**PRA1 family protein (praf2) in Danio rerio [Q561T5]**

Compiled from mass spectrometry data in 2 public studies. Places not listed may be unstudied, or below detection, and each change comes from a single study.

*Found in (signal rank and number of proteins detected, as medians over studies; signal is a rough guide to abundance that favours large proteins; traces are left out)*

liver [rank 1900 of 5200 (1 study)]
PAC2 cells [rank 3700 of 6400 (1 study)]

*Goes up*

zebrafish PAC2 embryonic cell line cultured cells; day 14 (stationary phase) vs day 8 (exponential phase): 1.7× (n=4)
zebrafish PAC2 embryonic cell line cultured cells; day 18 (early stationary phase) vs day 7 (mid-exponential phase): 2.1× (n=3)